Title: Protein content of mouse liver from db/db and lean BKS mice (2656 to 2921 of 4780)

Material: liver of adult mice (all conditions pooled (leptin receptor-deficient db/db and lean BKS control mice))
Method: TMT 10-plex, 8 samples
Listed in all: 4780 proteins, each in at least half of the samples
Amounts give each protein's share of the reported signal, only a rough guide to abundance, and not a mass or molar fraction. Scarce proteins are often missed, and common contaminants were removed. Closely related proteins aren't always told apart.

Pdcd11 – Protein RRP5 homolog [89 ppm]
Lgals3bp – Galectin-3-binding protein [89 ppm]
Magi3 – Membrane-associated guanylate kinase, WW and PDZ domain-containing protein 3 [89 ppm]
Msr1 – Macrophage scavenger receptor types I and II [89 ppm]
Grn – Progranulin [88 ppm]
Ahsg – Alpha-2-HS-glycoprotein [88 ppm]
Cideb – Lipid transferase CIDEB [88 ppm]
Snrpb/Snrpn – Small nuclear ribonucleoprotein-associated protein B [88 ppm]
Fermt3 – Fermitin family homolog 3 [88 ppm]
Slc30a7 – Zinc transporter 7 [88 ppm]
Vps18 – Vacuolar protein sorting-associated protein 18 homolog [88 ppm]
Chchd1 – Small ribosomal subunit protein mS37 [88 ppm]
H1-4 – Histone H1.4 [88 ppm]
Bst2 – Bone marrow stromal antigen 2 [88 ppm]
Arf3/Arf1/Arf2 – ADP-ribosylation factor 3 [88 ppm]
Adam10 – Disintegrin and metalloproteinase domain-containing protein 10 [88 ppm]
Uck1 – Uridine-cytidine kinase 1 [88 ppm]
Pcbd1 – Pterin-4-alpha-carbinolamine dehydratase [88 ppm]
Aif1 – Allograft inflammatory factor 1 [88 ppm]
Siae – Sialate O-acetylesterase [88 ppm]
Lpgat1 – Acyl-CoA:lysophosphatidylglycerol acyltransferase 1 [88 ppm]
Pex12 – Peroxisome assembly protein 12 [88 ppm]
Fkbp1a – Peptidyl-prolyl cis-trans isomerase FKBP1A [87 ppm]
Scfd2 – Sec1 family domain-containing protein 2 [87 ppm]
Shfl – Shiftless antiviral inhibitor of ribosomal frameshifting protein homolog [87 ppm]
Nubpl – Iron-sulfur cluster transfer protein NUBPL [87 ppm]
Camk2d – Calcium/calmodulin-dependent protein kinase type II subunit delta [87 ppm]
Eif4e – Eukaryotic translation initiation factor 4E [87 ppm]
Tbc1d13 – TBC1 domain family member 13 [87 ppm]
Sod3 – Extracellular superoxide dismutase [Cu-Zn] [87 ppm]
Rars2 – Probable arginine--tRNA ligase, mitochondrial [87 ppm]
Lig3 – DNA ligase 3 [87 ppm]
Cpsf1 – Cleavage and polyadenylation specificity factor subunit 1 [86 ppm]
Hint1 – Adenosine 5'-monophosphoramidase HINT1 [86 ppm]
Tmem126a – Transmembrane protein 126A [86 ppm]
Phyhd1 – Phytanoyl-CoA dioxygenase domain-containing protein 1 [86 ppm]
Nop2 – 28S rRNA (cytosine-C(5))-methyltransferase [86 ppm]
Cdc16 – Cell division cycle protein 16 homolog [86 ppm]
Gnai2 – Guanine nucleotide-binding protein G(i) subunit alpha-2 [86 ppm]
Mup1 – Major urinary protein 1 [86 ppm]
Qsox1 – Sulfhydryl oxidase 1 [86 ppm]
Csrp3 – Cysteine and glycine-rich protein 3 [86 ppm]
Hacd2 – Very-long-chain (3R)-3-hydroxyacyl-CoA dehydratase 2 [86 ppm]
Acot9/Acot10 – Acyl-coenzyme A thioesterase 9, mitochondrial [86 ppm]
Mrps10 – Small ribosomal subunit protein uS10m [86 ppm]
Fbxl20 – F-box/LRR-repeat protein 20 [86 ppm]
Apex1 – DNA repair nuclease/redox regulator APEX1 [86 ppm]
Dek – Protein DEK [86 ppm]
Urad – 2-oxo-4-hydroxy-4-carboxy-5-ureidoimidazoline decarboxylase [86 ppm]
Gosr1 – Golgi SNAP receptor complex member 1 [86 ppm]
Vps11 – Vacuolar protein sorting-associated protein 11 homolog [86 ppm]
Tradd – Tumor necrosis factor receptor type 1-associated DEATH domain protein [86 ppm]
Tax1bp1 – Tax1-binding protein 1 homolog [86 ppm]
Ppt1 – Palmitoyl-protein thioesterase 1 [86 ppm]
Rnps1 – RNA-binding protein with serine-rich domain 1 [86 ppm]
Nisch – Nischarin [85 ppm]
Psmg1 – Proteasome assembly chaperone 1 [85 ppm]
Slc16a10 – Monocarboxylate transporter 10 [85 ppm]
Mlxipl – Carbohydrate-responsive element-binding protein [85 ppm]
Chuk – Inhibitor of nuclear factor kappa-B kinase subunit alpha [85 ppm]
Lbr – Delta(14)-sterol reductase LBR [85 ppm]
B4gat1 – Beta-1,4-glucuronyltransferase 1 [85 ppm]
Mif – Macrophage migration inhibitory factor [85 ppm]
Bag5 – BAG family molecular chaperone regulator 5 [85 ppm]
Exosc9 – Exosome complex component RRP45 [85 ppm]
Nfic – Nuclear factor 1 C-type [85 ppm]
Cnpy3 – Protein canopy homolog 3 [85 ppm]
Scrn3 – Secernin-3 [85 ppm]
Ccdc51 – Mitochondrial potassium channel [85 ppm]
Dennd4c – DENN domain-containing protein 4C [85 ppm]
Cnrip1 – CB1 cannabinoid receptor-interacting protein 1 [85 ppm]
Mrps5 – Small ribosomal subunit protein uS5m [85 ppm]
Nek9 – Serine/threonine-protein kinase Nek9 [84 ppm]
Rmnd5a – E3 ubiquitin-protein ligase RMND5A [84 ppm]
Asgr2 – Asialoglycoprotein receptor 2 [84 ppm]
Dhodh – Dihydroorotate dehydrogenase (quinone), mitochondrial [84 ppm]
Magohb/Magoh – Protein mago nashi homolog 2 [84 ppm]
Gatd1 – Glutamine amidotransferase-like class 1 domain-containing protein 1 [84 ppm]
Dipk2a – Divergent protein kinase domain 2A [84 ppm]
Seh1l – Nucleoporin SEH1 [84 ppm]
Serpina1e – Alpha-1-antitrypsin 1-5 [84 ppm]
Ubxn6 – UBX domain-containing protein 6 [84 ppm]
Cln5 – Bis(monoacylglycero)phosphate synthase CLN5 [84 ppm]
Igkc – Immunoglobulin kappa constant [84 ppm]
Tamm41 – Phosphatidate cytidylyltransferase, mitochondrial [84 ppm]
Srr – Serine racemase [84 ppm]
Fuca1 – Tissue alpha-L-fucosidase [84 ppm]
Naa25 – N-alpha-acetyltransferase 25, NatB auxiliary subunit [84 ppm]
Ppp2r5e – Serine/threonine-protein phosphatase 2A 56 kDa regulatory subunit epsilon isoform [84 ppm]
Alyref – THO complex subunit 4 [84 ppm]
Adprh – ADP-ribosylhydrolase ARH1 [84 ppm]
Phpt1 – 14 kDa phosphohistidine phosphatase [83 ppm]
Wipi2 – WD repeat domain phosphoinositide-interacting protein 2 [83 ppm]
Sntb2 – Beta-2-syntrophin [83 ppm]
Eef1e1 – Eukaryotic translation elongation factor 1 epsilon-1 [83 ppm]
Pin4 – Peptidyl-prolyl cis-trans isomerase NIMA-interacting 4 [83 ppm]
Tbc1d9b – TBC1 domain family member 9B [83 ppm]
Nolc1 – Nucleolar and coiled-body phosphoprotein 1 [83 ppm]
Tom1 – Target of Myb1 membrane trafficking protein [83 ppm]
Serpind1 – Heparin cofactor 2 [83 ppm]
Fxr1 – RNA-binding protein FXR1 [83 ppm]
Enpp3 – Ectonucleotide pyrophosphatase/phosphodiesterase family member 3 [83 ppm]
Stmn2 – Stathmin-2 [83 ppm]
F10 – Coagulation factor X [83 ppm]
Dhrs7b – Dehydrogenase/reductase SDR family member 7B [82 ppm]
Bco2 – Carotenoid-cleaving dioxygenase, mitochondrial [82 ppm]
Thtpa – Thiamine-triphosphatase [82 ppm]
Slc16a7 – Monocarboxylate transporter 2 [82 ppm]
Khdrbs3 – KH domain-containing, RNA-binding, signal transduction-associated protein 3 [82 ppm]
Eng – Endoglin [82 ppm]
Aspg – 60 kDa lysophospholipase [82 ppm]
Crk – Adapter molecule crk [82 ppm]
Atp6v1d – V-type proton ATPase subunit D [82 ppm]
Lgmn – Legumain [82 ppm]
Prcp – Lysosomal Pro-X carboxypeptidase [82 ppm]
Paxbp1 – PAX3- and PAX7-binding protein 1 [82 ppm]
Arpc3 – Actin-related protein 2/3 complex subunit 3 [82 ppm]
Aga – N(4)-(beta-N-acetylglucosaminyl)-L-asparaginase [82 ppm]
Thoc3 – THO complex subunit 3 [82 ppm]
Mvb12a – Multivesicular body subunit 12A [82 ppm]
Atp9a – Probable phospholipid-transporting ATPase IIA [82 ppm]
Proc – Vitamin K-dependent protein C [82 ppm]
Dennd2d – DENN domain-containing protein 2D [82 ppm]
Rcc2 – Protein RCC2 [82 ppm]
Nagk – N-acetyl-D-glucosamine kinase [82 ppm]
Armt1 – Damage-control phosphatase ARMT1 [82 ppm]
Pik3cb – Phosphatidylinositol 4,5-bisphosphate 3-kinase catalytic subunit beta isoform [82 ppm]
Plcb1 – 1-phosphatidylinositol 4,5-bisphosphate phosphodiesterase beta-1 [81 ppm]
Idnk – Probable gluconokinase [81 ppm]
Tpcn1 – Two pore calcium channel protein 1 [81 ppm]
Pon2 – Serum paraoxonase/arylesterase 2 [81 ppm]
Mrps18b – Small ribosomal subunit protein mS40 [81 ppm]
Actr1b – Beta-centractin [81 ppm]
Polr2h – DNA-directed RNA polymerases I, II, and III subunit RPABC3 [81 ppm]
Stx5 – Syntaxin-5 [81 ppm]
Lsm12 – Protein LSM12 [81 ppm]
Ppil2 – RING-type E3 ubiquitin-protein ligase PPIL2 [81 ppm]
Nfkb1 – Nuclear factor NF-kappa-B p105 subunit [81 ppm]
Ccdc124 – Coiled-coil domain-containing protein 124 [81 ppm]
Pfdn2 – Prefoldin subunit 2 [81 ppm]
Srsf5 – Serine/arginine-rich splicing factor 5 [81 ppm]
Slc29a1 – Equilibrative nucleoside transporter 1 [81 ppm]
Atp5mg – ATP synthase F(0) complex subunit g, mitochondrial [81 ppm]
Mpv17 – Mitochondrial inner membrane protein Mpv17 [81 ppm]
Wdr45b – WD repeat domain phosphoinositide-interacting protein 3 [81 ppm]
Ikbkb – Inhibitor of nuclear factor kappa-B kinase subunit beta [81 ppm]
Nsun4 – 5-cytosine rRNA methyltransferase NSUN4 [81 ppm]
Slc16a1 – Monocarboxylate transporter 1 [81 ppm]
Klc1 – Kinesin light chain 1 [80 ppm]
Yes1/Src – Tyrosine-protein kinase Yes [80 ppm]
Dym – Dymeclin [80 ppm]
Ccdc91 – Coiled-coil domain-containing protein 91 [80 ppm]
Galnt2 – Polypeptide N-acetylgalactosaminyltransferase 2 [80 ppm]
Sympk – Symplekin [80 ppm]
Kpna4 – Importin subunit alpha-3 [80 ppm]
Ewsr1 – RNA-binding protein EWS [80 ppm]
Dis3 – Exosome complex exonuclease RRP44 [80 ppm]
Ndufa5 – NADH dehydrogenase [ubiquinone] 1 alpha subcomplex subunit 5 [80 ppm]
Mapk14 – Mitogen-activated protein kinase 14 [80 ppm]
Macrod1 – ADP-ribose glycohydrolase MACROD1 [80 ppm]
Klhl25 – Kelch-like protein 25 [80 ppm]
Mpdz – Multiple PDZ domain protein [80 ppm]
Dnajc1 – DnaJ homolog subfamily C member 1 [80 ppm]
Slc25a4 – ADP/ATP translocase 1 [80 ppm]
Abca1 – Phospholipid-transporting ATPase ABCA1 [80 ppm]
Exosc10 – Exosome complex component 10 [79 ppm]
Arhgap42 – Rho GTPase-activating protein 42 [79 ppm]
Fam98b – Protein FAM98B [79 ppm]
Cavin2 – Caveolae-associated protein 2 [79 ppm]
Snx27 – Sorting nexin-27 [79 ppm]
Gvin1 – Interferon-induced very large GTPase 1 [79 ppm]
Sphk2 – Sphingosine kinase 2 [79 ppm]
Dhx58 – ATP-dependent RNA helicase DHX58 [79 ppm]
Fbxo22 – F-box only protein 22 [79 ppm]
Stat2 – Signal transducer and activator of transcription 2 [79 ppm]
Mdp1 – Magnesium-dependent phosphatase 1 [79 ppm]
Nmd3 – 60S ribosomal export protein NMD3 [79 ppm]
D2hgdh – D-2-hydroxyglutarate dehydrogenase, mitochondrial [79 ppm]
Nanp – N-acylneuraminate-9-phosphatase [79 ppm]
Parp14 – Protein mono-ADP-ribosyltransferase PARP14 [79 ppm]
Tmed4 – Transmembrane emp24 domain-containing protein 4 [79 ppm]
Angptl3 – Angiopoietin-related protein 3 [79 ppm]
Timm23 – Mitochondrial import inner membrane translocase subunit Tim23 [79 ppm]
Ndrg1 – Protein NDRG1 [79 ppm]
Fn3krp – Ketosamine-3-kinase [79 ppm]
Lyplal1 – Lysophospholipase-like protein 1 [79 ppm]
Ranbp3 – Ran-binding protein 3 [78 ppm]
Cfl2 – Cofilin-2 [78 ppm]
Ube2r2 – Ubiquitin-conjugating enzyme E2 R2 [78 ppm]
Atg5 – Autophagy protein 5 [78 ppm]
Taco1 – Translational activator of cytochrome c oxidase 1 [78 ppm]
Kiaa2013 – Uncharacterized protein KIAA2013 [78 ppm]
Snap29 – Synaptosomal-associated protein 29 [78 ppm]
Nectin2 – Nectin-2 [78 ppm]
Tyw1 – S-adenosyl-L-methionine-dependent tRNA 4-demethylwyosine synthase TYW1 [78 ppm]
Sf3b4 – Splicing factor 3B subunit 4 [78 ppm]
Ccdc6 – Coiled-coil domain-containing protein 6 [78 ppm]
Kti12 – Protein KTI12 homolog [78 ppm]
Itih3 – Inter-alpha-trypsin inhibitor heavy chain H3 [78 ppm]
Akr1b8 – Aldose reductase-related protein 2 [78 ppm]
Wdr81 – WD repeat-containing protein 81 [78 ppm]
Rapgef4 – Rap guanine nucleotide exchange factor 4 [78 ppm]
Micu1 – Calcium uptake protein 1, mitochondrial [77 ppm]
Rcbtb2 – RCC1 and BTB domain-containing protein 2 [77 ppm]
Atox1 – Copper transport protein ATOX1 [77 ppm]
Ido2 – Indoleamine 2,3-dioxygenase 2 [77 ppm]
Phykpl – 5-phosphohydroxy-L-lysine phospho-lyase [77 ppm]
Pelp1 – Proline-, glutamic acid- and leucine-rich protein 1 [77 ppm]
Uckl1 – Uridine-cytidine kinase-like 1 [77 ppm]
Mrpl9 – Large ribosomal subunit protein bL9m [77 ppm]
Slco2b1 – Solute carrier organic anion transporter family member 2B1 [77 ppm]
H1-5 – Histone H1.5 [77 ppm]
Btf3 – Transcription factor BTF3 [77 ppm]
Mapk9 – Mitogen-activated protein kinase 9 [77 ppm]
Tmed3 – Transmembrane emp24 domain-containing protein 3 [77 ppm]
Pard3 – Partitioning defective 3 homolog [77 ppm]
Usp39 – Ubiquitin carboxyl-terminal hydrolase 39 [77 ppm]
Tcf25 – Ribosome quality control complex subunit TCF25 [77 ppm]
Znf638 – Zinc finger protein 638 [77 ppm]
Prmt5 – Protein arginine N-methyltransferase 5 [77 ppm]
Myd88 – Myeloid differentiation primary response protein MyD88 [77 ppm]
Acot7 – Cytosolic acyl coenzyme A thioester hydrolase [77 ppm]
Txlng – Gamma-taxilin [76 ppm]
Dars2 – Aspartate--tRNA ligase, mitochondrial [76 ppm]
Spg21 – Maspardin [76 ppm]
Tmem63b – Mechanosensitive cation channel TMEM63B [76 ppm]
Syt1/Syt2 – Synaptotagmin-1 [76 ppm]
Cd1d1/Cd1d2 – Antigen-presenting glycoprotein CD1d1 [76 ppm]
Hnrnpdl – Heterogeneous nuclear ribonucleoprotein D-like [76 ppm]
Cybb – NADPH oxidase 2 [76 ppm]
Rpe – Ribulose-phosphate 3-epimerase [76 ppm]
Csf1r – Macrophage colony-stimulating factor 1 receptor [76 ppm]
Snx12 – Sorting nexin-12 [76 ppm]
Dgat2 – Diacylglycerol O-acyltransferase 2 [76 ppm]
Gatad2a – Transcriptional repressor p66 alpha [76 ppm]
Sult1c2 – Sulfotransferase 1C2 [76 ppm]
Tnfaip1/Kctd10/Kctd13 – BTB/POZ domain-containing adapter for CUL3-mediated RhoA degradation protein 2 [76 ppm]
Cherp – Calcium homeostasis endoplasmic reticulum protein [76 ppm]
Pef1 – Peflin [76 ppm]
Rps15 – Small ribosomal subunit protein uS19 [76 ppm]
Psmb10 – Proteasome subunit beta type-10 [76 ppm]
Man2b2 – Epididymis-specific alpha-mannosidase [76 ppm]
Fcgr2 – Low affinity immunoglobulin gamma Fc region receptor II [76 ppm]
Heatr5b – HEAT repeat-containing protein 5B [76 ppm]
Pigt – GPI-anchor transamidase component PIGT [76 ppm]
Slc39a7 – Zinc transporter SLC39A7 [75 ppm]
Txnrd3 – Thioredoxin reductase 3 [75 ppm]
Mettl13 – eEF1A lysine and N-terminal methyltransferase [75 ppm]
Serpinf2 – Alpha-2-antiplasmin [75 ppm]
Chmp2a – Charged multivesicular body protein 2a [75 ppm]
Brk1 – Protein BRICK1 [75 ppm]
Slc25a45 – Solute carrier family 25 member 45 [75 ppm]
Cpne1 – Copine-1 [75 ppm]
Ppme1 – Protein phosphatase methylesterase 1 [75 ppm]
Mrps31 – Small ribosomal subunit protein mS31 [75 ppm]
Rae1 – mRNA export factor [75 ppm]
Cpsf2 – Cleavage and polyadenylation specificity factor subunit 2 [75 ppm]
Ociad2 – OCIA domain-containing protein 2 [75 ppm]
Mapkapk2 – MAP kinase-activated protein kinase 2 [74 ppm]
Tomm22 – Mitochondrial import receptor subunit TOM22 homolog [74 ppm]
Fads1 – Acyl-CoA (8-3)-desaturase [74 ppm]
Bola3 – BolA-like protein 3 [74 ppm]
Dync1li2 – Cytoplasmic dynein 1 light intermediate chain 2 [74 ppm]
Sptlc2 – Serine palmitoyltransferase 2 [74 ppm]
Upf2 – Regulator of nonsense transcripts 2 [74 ppm]
Col18a1 – Collagen alpha-1(XVIII) chain [74 ppm]